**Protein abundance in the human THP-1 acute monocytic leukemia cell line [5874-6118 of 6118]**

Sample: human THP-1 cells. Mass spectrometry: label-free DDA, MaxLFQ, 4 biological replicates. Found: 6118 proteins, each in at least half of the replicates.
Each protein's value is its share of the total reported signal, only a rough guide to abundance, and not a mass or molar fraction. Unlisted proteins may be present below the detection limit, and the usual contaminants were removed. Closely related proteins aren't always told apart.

gene	description	amount (ppm)	found_in
RAB5IF	GEL complex subunit OPTI	2.5	4/4
RNF7	RING-box protein 2	2.5	3/4
INPP5K	Inositol polyphosphate 5-phosphatase K	2.5	3/4
NF1	Neurofibromin	2.5	2/4
COL9A2	Collagen alpha-2(IX) chain	2.5	3/4
PPP2CB	Serine/threonine-protein phosphatase 2A catalytic subunit beta isoform	2.5	2/4
MED31	Mediator of RNA polymerase II transcription subunit 31	2.5	3/4
TENT5A	Terminal nucleotidyltransferase 5A	2.5	2/4
TMEM68	DGAT1/2-independent enzyme synthesizing storage lipids	2.5	4/4
ZZZ3	ZZ-type zinc finger-containing protein 3	2.5	4/4
SMYD3	Histone-lysine N-methyltransferase SMYD3	2.5	2/4
SEMA4A	Semaphorin-4A	2.4	2/4
MTF1	Metal regulatory transcription factor 1	2.4	3/4
WDR13	WD repeat-containing protein 13	2.4	3/4
FDX1	Adrenodoxin, mitochondrial	2.4	2/4
RUNX2	Runt-related transcription factor 2	2.4	2/4
PRMT6	Protein arginine N-methyltransferase 6	2.4	2/4
APTX	Aprataxin	2.4	2/4
ENAH	Protein enabled homolog	2.4	2/4
BCL7C	B-cell CLL/lymphoma 7 protein family member C	2.4	2/4
EIF4EBP1	Eukaryotic translation initiation factor 4E-binding protein 1	2.4	2/4
ZFX/ZFY	Zinc finger X-chromosomal protein	2.4	2/4
RAD17	Cell cycle checkpoint protein RAD17	2.4	2/4
MAPK12	Mitogen-activated protein kinase 12	2.4	2/4
OTX1	Homeobox protein OTX1	2.4	3/4
SLC43A1	Large neutral amino acids transporter small subunit 3	2.4	3/4
ATP1A3	Sodium/potassium-transporting ATPase subunit alpha-3	2.4	2/4
COX19	Cytochrome c oxidase assembly protein COX19	2.4	2/4
C14orf119	Uncharacterized protein C14orf119	2.4	4/4
GNPTG	N-acetylglucosamine-1-phosphotransferase subunit gamma	2.4	3/4
DOLPP1	Dolichyldiphosphatase 1	2.4	3/4
FCHSD2	F-BAR and double SH3 domains protein 2	2.3	3/4
ZFTRAF1	Zinc finger TRAF-type-containing protein 1	2.3	3/4
LENG8	Leukocyte receptor cluster member 8	2.3	2/4
TRMT13	tRNA:m(4)X modification enzyme TRM13 homolog	2.3	2/4
ASXL2	Putative Polycomb group protein ASXL2	2.3	3/4
SLC25A17	Peroxisomal membrane protein PMP34	2.3	3/4
GRAMD1A	Protein Aster-A	2.3	2/4
SORBS3	Vinexin	2.3	2/4
FCHSD1	F-BAR and double SH3 domains protein 1	2.3	3/4
MCEE	Methylmalonyl-CoA epimerase, mitochondrial	2.3	4/4
ITFG1	T-cell immunomodulatory protein	2.3	4/4
EDEM2	ER degradation-enhancing alpha-mannosidase-like protein 2	2.3	3/4
TOR2A	Torsin-2A	2.3	3/4
ZNF280D	Zinc finger protein 280D	2.3	3/4
MED7	Mediator of RNA polymerase II transcription subunit 7	2.3	2/4
PODXL2	Podocalyxin-like protein 2	2.2	4/4
CDCA3	Cell division cycle-associated protein 3	2.2	2/4
MRPL51	Large ribosomal subunit protein mL51	2.2	2/4
JADE2	E3 ubiquitin-protein ligase Jade-2	2.2	2/4
CPTP	Ceramide-1-phosphate transfer protein	2.2	2/4
HASPIN	Serine/threonine-protein kinase haspin	2.2	2/4
CUEDC2	CUE domain-containing protein 2	2.2	2/4
RGN	Regucalcin	2.2	3/4
PLS1	Plastin-1	2.2	4/4
LDLR	Low-density lipoprotein receptor	2.2	2/4
WEE1	Wee1-like protein kinase	2.2	2/4
SLC12A4	Solute carrier family 12 member 4	2.2	4/4
TMEM245	Transmembrane protein 245	2.2	2/4
ITPRIP	Inositol 1,4,5-trisphosphate receptor-interacting protein	2.2	2/4
SYNJ2	Synaptojanin-2	2.2	2/4
MAF1	Repressor of RNA polymerase III transcription MAF1 homolog	2.2	2/4
BORCS5	BLOC-1-related complex subunit 5	2.2	2/4
LPGAT1	Acyl-CoA:lysophosphatidylglycerol acyltransferase 1	2.2	4/4
MSL3	MSL complex subunit 3	2.2	4/4
PHF21A	PHD finger protein 21A	2.1	3/4
PI4K2B	Phosphatidylinositol 4-kinase type 2-beta	2.1	3/4
TM7SF3	Transmembrane 7 superfamily member 3	2.1	2/4
FBXL19	F-box/LRR-repeat protein 19	2.1	4/4
NTHL1	Endonuclease III-like protein 1	2.1	2/4
GPR89B/GPR89A	Golgi pH regulator B	2.1	3/4
STIM2	Stromal interaction molecule 2	2.1	2/4
MX2	Interferon-induced GTP-binding protein Mx2	2.1	3/4
RAC3	Ras-related C3 botulinum toxin substrate 3	2.1	2/4
PRAG1	Inactive tyrosine-protein kinase PRAG1	2.1	2/4
RANGRF	Ran guanine nucleotide release factor	2.1	4/4
TMEM106B	Transmembrane protein 106B	2.1	2/4
SMPDL3B	Acid sphingomyelinase-like phosphodiesterase 3b	2.1	4/4
COX11	Cytochrome c oxidase assembly protein COX11, mitochondrial	2.1	2/4
FAM117B	Protein FAM117B	2.1	3/4
PRR3	Proline-rich protein 3	2	3/4
DVL3	Segment polarity protein dishevelled homolog DVL-3	2	4/4
RPP25L	Ribonuclease P protein subunit p25-like protein	2	3/4
EBF3	Transcription factor COE3	2	3/4
OGFRL1	Opioid growth factor receptor-like protein 1	2	3/4
OMA1	Metalloendopeptidase OMA1, mitochondrial	2	2/4
ING3	Inhibitor of growth protein 3	2	2/4
ZCCHC4	rRNA N(6)-adenosine-methyltransferase ZCCHC4	2	2/4
CTDSP1	Carboxy-terminal domain RNA polymerase II polypeptide A small phosphatase 1	2	2/4
TOMM40L	Mitochondrial import receptor subunit TOM40B	2	2/4
AP5S1	AP-5 complex subunit sigma-1	2	4/4
CCDC117	Coiled-coil domain-containing protein 117	1.9	2/4
CYBRD1	Plasma membrane ascorbate-dependent reductase CYBRD1	1.9	2/4
ZFAND5	AN1-type zinc finger protein 5	1.9	2/4
MASTL	Serine/threonine-protein kinase greatwall	1.9	2/4
AHDC1	Transcription factor Gibbin	1.9	2/4
SDHAF2	Succinate dehydrogenase assembly factor 2, mitochondrial	1.9	2/4
CRIPT	Cysteine-rich PDZ-binding protein	1.9	2/4
B4GALT5	Beta-1,4-galactosyltransferase 5	1.9	4/4
MYBPH	Myosin-binding protein H	1.9	4/4
TAMM41	Phosphatidate cytidylyltransferase, mitochondrial	1.9	2/4
TRIM13	E3 ubiquitin-protein ligase TRIM13	1.9	4/4
CDC37L1	Hsp90 co-chaperone Cdc37-like 1	1.9	2/4
TMT1A	Thiol S-methyltransferase TMT1A	1.9	2/4
CACUL1	CDK2-associated and cullin domain-containing protein 1	1.8	2/4
RIDA	2-iminobutanoate/2-iminopropanoate deaminase	1.8	2/4
C18orf21	UPF0711 protein C18orf21	1.8	2/4
KCTD5	BTB/POZ domain-containing protein KCTD5	1.8	2/4
CRCP	DNA-directed RNA polymerase III subunit RPC9	1.8	2/4
PARVB	Beta-parvin	1.8	2/4
RAB33B	Ras-related protein Rab-33B	1.8	4/4
TMEM164	Transmembrane protein 164	1.8	2/4
HMBOX1	Homeobox-containing protein 1	1.8	2/4
INPP4B	Inositol polyphosphate 4-phosphatase type II	1.8	4/4
ZNF195	Zinc finger protein 195	1.8	2/4
ZBED1	E3 SUMO-protein ligase ZBED1	1.8	2/4
TMEM69	Transmembrane protein 69	1.8	2/4
ZNF121	Zinc finger protein 121	1.8	3/4
KRT18	Keratin, type I cytoskeletal 18	1.7	2/4
SCRN1	Secernin-1	1.7	4/4
DTWD1	tRNA-uridine aminocarboxypropyltransferase 1	1.7	4/4
TAB2	TGF-beta-activated kinase 1 and MAP3K7-binding protein 2	1.7	2/4
SPPL2B	Signal peptide peptidase-like 2B	1.7	2/4
AKT1S1	Proline-rich AKT1 substrate 1	1.7	2/4
CENPP	Centromere protein P	1.7	4/4
FANCE	Fanconi anemia group E protein	1.7	2/4
ARHGAP12	Rho GTPase-activating protein 12	1.7	3/4
WRAP53	Telomerase Cajal body protein 1	1.7	2/4
ANKRD10	Ankyrin repeat domain-containing protein 10	1.7	2/4
JAK2	Tyrosine-protein kinase JAK2	1.7	2/4
YY2	Transcription factor YY2	1.7	3/4
HSP90AA4P	Putative heat shock protein HSP 90-alpha A4	1.7	2/4
SNX30	Sorting nexin-30	1.7	2/4
LRMDA	Leucine-rich melanocyte differentiation-associated protein	1.7	2/4
TIMP1	Metalloproteinase inhibitor 1	1.7	2/4
NAGPA	N-acetylglucosamine-1-phosphodiester alpha-N-acetylglucosaminidase	1.6	2/4
TTC28	Tetratricopeptide repeat protein 28	1.6	2/4
ZBTB1	Zinc finger and BTB domain-containing protein 1	1.6	2/4
RNF13	E3 ubiquitin-protein ligase RNF13	1.6	2/4
TASOR2	Protein TASOR 2	1.6	2/4
RPS6KB2	Ribosomal protein S6 kinase beta-2	1.6	2/4
ARHGEF11	Rho guanine nucleotide exchange factor 11	1.6	2/4
UBXN8	UBX domain-containing protein 8	1.6	2/4
COX16	Cytochrome c oxidase assembly protein COX16 homolog, mitochondrial	1.6	2/4
FAM111A	Serine protease FAM111A	1.6	2/4
DFFB	DNA fragmentation factor subunit beta	1.6	3/4
CAVIN1	Caveolae-associated protein 1	1.6	2/4
INTS15	Integrator complex subunit 15	1.5	2/4
TIFA	TRAF-interacting protein with FHA domain-containing protein A	1.5	2/4
CDIPT	CDP-diacylglycerol--inositol 3-phosphatidyltransferase	1.5	2/4
CEP76	Centrosomal protein of 76 kDa	1.5	2/4
JMJD4	2-oxoglutarate and iron-dependent oxygenase JMJD4	1.5	2/4
EHBP1	EH domain-binding protein 1	1.5	2/4
TM2D3	TM2 domain-containing protein 3	1.5	2/4
SPRY2	Protein sprouty homolog 2	1.5	3/4
ZNF654	Zinc finger protein 654	1.5	3/4
EBF1	Transcription factor COE1	1.5	2/4
LZTR1	Leucine-zipper-like transcriptional regulator 1	1.5	2/4
REEP3	Receptor expression-enhancing protein 3	1.5	2/4
OBSL1	Obscurin-like protein 1	1.5	2/4
GLT8D1	Glycosyltransferase 8 domain-containing protein 1	1.5	2/4
LENG9	Leukocyte receptor cluster member 9	1.5	2/4
MAP2K6	Dual specificity mitogen-activated protein kinase kinase 6	1.5	2/4
TMC6	Transmembrane channel-like protein 6	1.5	2/4
FHL2	Four and a half LIM domains protein 2	1.5	3/4
JUP	Junction plakoglobin	1.5	2/4
ADCY7	Adenylate cyclase type 7	1.5	2/4
ABCB8	Mitochondrial potassium channel ATP-binding subunit	1.4	2/4
RNF170	E3 ubiquitin-protein ligase RNF170	1.4	2/4
HPSE	Heparanase	1.4	2/4
ZBTB48	Zinc finger and BTB domain-containing protein 48	1.4	2/4
PDSS1	All trans-polyprenyl-diphosphate synthase PDSS1	1.4	2/4
SRR	Serine racemase	1.4	2/4
MUL1	Mitochondrial ubiquitin ligase activator of NFKB 1	1.4	2/4
KPTN	KICSTOR complex protein kaptin	1.4	4/4
MOB2	MOB kinase activator 2	1.4	2/4
B4GALT1	Beta-1,4-galactosyltransferase 1	1.4	2/4
FOXRED2	FAD-dependent oxidoreductase domain-containing protein 2	1.4	2/4
HYAL3	Hyaluronidase-3	1.3	2/4
SNX15	Sorting nexin-15	1.3	2/4
ANKRD39	Ankyrin repeat domain-containing protein 39	1.3	2/4
NFKBIA	NF-kappa-B inhibitor alpha	1.3	2/4
SNX20	Sorting nexin-20	1.3	2/4
ATG4C	Cysteine protease ATG4C	1.3	2/4
DTL	Denticleless protein homolog	1.3	2/4
RAB29	Ras-related protein Rab-7L1	1.3	2/4
LRRC58	Leucine-rich repeat-containing protein 58	1.3	2/4
TCAF1	TRPM8 channel-associated factor 1	1.3	2/4
SESN1	Sestrin-1	1.3	2/4
GTPBP6	Putative GTP-binding protein 6	1.3	2/4
BTD	Biotinidase	1.3	2/4
TRAPPC10	Trafficking protein particle complex subunit 10	1.3	2/4
APOBEC3G	DNA dC->dU-editing enzyme APOBEC-3G	1.3	3/4
SPINT1	Kunitz-type protease inhibitor 1	1.3	2/4
LRRC1	Leucine-rich repeat-containing protein 1	1.3	2/4
CHTF8	Chromosome transmission fidelity protein 8 homolog	1.3	2/4
ST6GALNAC4	Alpha-N-acetyl-neuraminyl-2,3-beta-galactosyl-1,3-N-acetyl-galactosaminide alpha-2,6-sialyltransferase	1.2	2/4
SEPSECS	O-phosphoseryl-tRNA(Sec) selenium transferase	1.2	2/4
PPFIBP2	Liprin-beta-2	1.2	2/4
NPRL3	GATOR1 complex protein NPRL3	1.2	2/4
CDK5RAP1	Mitochondrial tRNA methylthiotransferase CDK5RAP1	1.2	2/4
GNB2L1		1.2	2/4
SLC25A30	Kidney mitochondrial carrier protein 1	1.2	2/4
CNOT6	CCR4-NOT transcription complex subunit 6	1.2	2/4
WDR20	WD repeat-containing protein 20	1.2	2/4
BTBD2	BTB/POZ domain-containing protein 2	1.2	2/4
PDZD8	PDZ domain-containing protein 8	1.2	2/4
TAF1C	TATA box-binding protein-associated factor RNA polymerase I subunit C	1.2	2/4
XRCC3	DNA repair protein XRCC3	1.2	2/4
CXCR2	C-X-C chemokine receptor type 2	1.1	2/4
PXN	Paxillin	1.1	4/4
A6NP81		1.1	2/4
ALG10/ALG10B	Dol-P-Glc:Glc(2)Man(9)GlcNAc(2)-PP-Dol alpha-1,2-glucosyltransferase	1.1	2/4
SLC38A5	Sodium-coupled neutral amino acid transporter 5	1.1	2/4
POLM	DNA-directed DNA/RNA polymerase mu	1.1	2/4
COX18	Cytochrome c oxidase assembly protein COX18, mitochondrial	1.1	2/4
COL18A1	Collagen alpha-1(XVIII) chain	1.1	2/4
MLX	Max-like protein X	1	3/4
ATP23	Mitochondrial inner membrane protease ATP23 homolog	1	2/4
TXNDC11	Thioredoxin domain-containing protein 11	1	2/4
FBXO3	F-box only protein 3	1	2/4
AGO3	Protein argonaute-3	1	2/4
TMEM120A	Transmembrane protein 120A	1	2/4
TTF1	Transcription termination factor 1	0.99	2/4
LIMK1	LIM domain kinase 1	0.98	2/4
PPP1R3D	Protein phosphatase 1 regulatory subunit 3D	0.97	2/4
SELENON	Selenoprotein N	0.97	2/4
ISCA1	Iron-sulfur cluster assembly 1 homolog, mitochondrial	0.96	2/4
FDX2	Ferredoxin-2, mitochondrial	0.96	2/4
CCDC28A	Coiled-coil domain-containing protein 28A	0.95	2/4
CNST	Consortin	0.95	2/4
IL3RA	Interleukin-3 receptor subunit alpha	0.94	2/4
PLXND1	Plexin-D1	0.94	2/4
RASSF4	Ras association domain-containing protein 4	0.93	2/4
TGFBR1	TGF-beta receptor type-1	0.9	2/4
CLDND1	Claudin domain-containing protein 1	0.89	2/4
PTAR1	Protein prenyltransferase alpha subunit repeat-containing protein 1	0.85	2/4
SOS1	Son of sevenless homolog 1	0.84	2/4
DGKG	Diacylglycerol kinase gamma	0.83	2/4
SH2D3C	SH2 domain-containing protein 3C	0.79	2/4
ANAPC13	Anaphase-promoting complex subunit 13	0.79	2/4
HEMK2	Methyltransferase HEMK2	0.78	2/4
NCKAP1	Nck-associated protein 1	0.55	2/4
CMIP	C-Maf-inducing protein	0.53	2/4
DEPTOR	DEP domain-containing mTOR-interacting protein	0.52	2/4